Proteins co-purifying with V5-tagged STING activated by cGAS versus an EGFP control in Drosophila S2 cells

Drosophila S2 cells were transfected with V5-tagged STING together with cGAS, or with EGFP as a negative control, and proteins were pulled down with anti-V5 beads. cGAS makes a cyclic dinucleotide that binds and activates STING, causing it to oligomerize. In flies, activated STING signals through the adaptor FADD and the caspase-8 homolog DREDD to cleave the NF-κB-like transcription factor Relish.

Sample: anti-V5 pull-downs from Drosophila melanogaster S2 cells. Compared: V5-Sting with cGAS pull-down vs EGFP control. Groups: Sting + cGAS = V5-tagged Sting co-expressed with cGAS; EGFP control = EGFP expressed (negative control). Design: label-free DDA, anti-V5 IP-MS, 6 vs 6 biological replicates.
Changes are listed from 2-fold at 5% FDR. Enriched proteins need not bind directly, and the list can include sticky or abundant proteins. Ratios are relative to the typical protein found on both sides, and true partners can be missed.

Of 1446 proteins compared, 10 were enriched.

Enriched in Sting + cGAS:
gene,description,factor,consistent replicates
Sting,Stimulator of interferon genes protein homolog,150×,6/6
GCS2alpha,submitted name: BcDNA.GH04962,22×,3/3
HBS1,Protein HBS1,18×,3/3
Dmel\CG8237,submitted name: LD27256p,6.4×,6/6
GCS2beta,Glucosidase 2 subunit beta,5.8×,6/6
Bruce,"submitted name: BIR repeat containing ubiquitin-conjugating enzyme, isoform A",4.6×,6/6
hyd,"submitted name: Hyperplastic discs, isoform B",4×,6/6
NTPase,submitted name: FI18627p1,3.7×,6/6
Fadd,Fas-associated death domain protein,3.4×,6/6

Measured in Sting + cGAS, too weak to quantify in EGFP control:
gene name,protein name,replicates detected
fmt,submitted name: SD02803p,6/6

FADD, the death-domain adaptor that links activated STING to DREDD, is among the enriched proteins, alongside the bait. The glucosidase II alpha and beta subunits, resident in the endoplasmic reticulum where STING sits, are also strongly enriched. Because the control carries no V5-tagged bait, some enriched proteins may reflect general binding to an overexpressed membrane protein.